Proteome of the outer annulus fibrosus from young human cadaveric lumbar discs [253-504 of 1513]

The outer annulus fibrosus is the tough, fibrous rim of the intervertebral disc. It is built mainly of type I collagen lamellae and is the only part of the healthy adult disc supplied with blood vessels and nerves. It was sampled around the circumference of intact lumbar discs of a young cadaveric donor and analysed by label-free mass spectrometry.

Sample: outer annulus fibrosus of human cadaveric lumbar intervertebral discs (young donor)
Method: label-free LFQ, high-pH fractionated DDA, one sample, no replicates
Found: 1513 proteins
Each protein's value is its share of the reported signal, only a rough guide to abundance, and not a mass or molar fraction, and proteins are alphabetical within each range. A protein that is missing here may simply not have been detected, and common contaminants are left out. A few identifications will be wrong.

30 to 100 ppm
AAMDC
ACTA1
ACTN2
ADIRF
AGT
AHSG
AK1
ANXA11
AOC2
ARF1/ARF3
ARF4
ARHGDIA
AZGP1
C1QB
C1QC
C1R
CA2
CAPG
CD5L
CD9
CDH1
CDK17
CFHR5
CFP
CHD9/CHD8/CHD7
CHSY3
CKB
CLIC1
CMPK1
COL18A1
COL4A2
COL9A2
COL9A3
CPN2
CPPED1
CSRP1
CTSD
CXCL12
CYRIB
DEFA3/DEFA1
DPYSL2
DPYSL3
DSTN
ECM2
EEF1D
EFEMP2
ENO2
ENPP2
F11
F13A1
FAM180B
FBLN7
FBXO2
G6PD
GALNT2
GANAB
GDI2
GGH
GNAI2
GNB2
GPI
H1-5
H2AZ2/H2AZ1
HABP2
HBG1
HNRNPA2B1
HNRNPK
HSPA2
IGFBP5
IGHA1
IGHG3
IGHV1-2
IGHV1-46
IGHV4-34/IGHV4-38-2/IGHV4-30-4/…
IGHV5-51
IGLC3/IGLC2/IGLC6
IGLV1-51
ITIH2
JCHAIN
KERA
KNG1
LAMB1
LDHB
LGALS1
LMAN1
LMNB2
LTBP4
MAMDC2
MATN4
MDH1
MYH10
MYL1
MYL11
MYL2
MYL3
MYL6
MYOC
NPM1
NT5E
OAF
OLFML1
P0DOX2, Immunoglobulin alpha-2 heavy chain
PARK7
PDGFC
PDGFRL
PDIA4
PDIA6
PFKP
PFN1
PKP1
PLA2G2A
PLEC
PLOD2
PLS3
POFUT2
PSAP
PTN
PVR
PXDN
PYGM
RCN1
RNASE1
RNASE3
RPLP2
RPS6
S100A10
S100A13
S100A8
SERPINA7
SERPINH1
SH3PXD2B
SOD2
SPTAN1
TAGLN
TAGLN2
TALDO1
TIMP2
TKT
TNMD
TPM4
TUBB
UBA1
UGP2
VCP
VWA1
XRCC6
YWHAQ

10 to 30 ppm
ACTR2
ACTR3
AHNAK2
AKR1A1
AKR1C1/AKR1C2
ANGPTL7
APMAP
APOA2
AQP1
ATP1A1
ATRN
B2M
BLVRB
CALD1
CAP1
CAPZA2
CAV1
CAVIN2
CBR1
CCL18
CCN3
CLSTN1
CTSG
CYC1
DES
ECRG4
EEA1
EEF1G
EEF2
EFEMP1
EHD4
EIF4H
ERAP1
F10
F9
FABP4
FBLN2
FSCN1
GNAS
GNB1
HACD3
HHIPL1
HMGB1
HNRNPA3
HRG
HSP90AB1
IGFBP3
IGHG4
IGKV3-15/IGKV3D-7
IGLV3-21
ITGAV
JUP
KRT18
LAMA2
LANCL1
LCAT
LGALS3
MDH2
MFAP4
MGP
MIF
MRC2
MTHFD1L
MYL12A/MYL12B
MYOT
NEB
NSFL1C
OXCT1
P4HA1
PA2G4
PCSK2
PDCD6IP
PRDX5
PSMA2
PURA
PYGB
RAB1A/RAB1C
RBP4
RHOA
RNH1
ROCK2
RPL23A
RPS19
RPS3
RPS8
SAA1
SBSPON
SCUBE1
SEMA3A
SEMA3C
SEPTIN2
SERPINE1
SET/SETSIP
SKP1
SOST
SPON2
SPTBN1
TKFC
TNNC1
TUBB2A
TXN
UBE2V2
UGDH
UTRN
YWHAG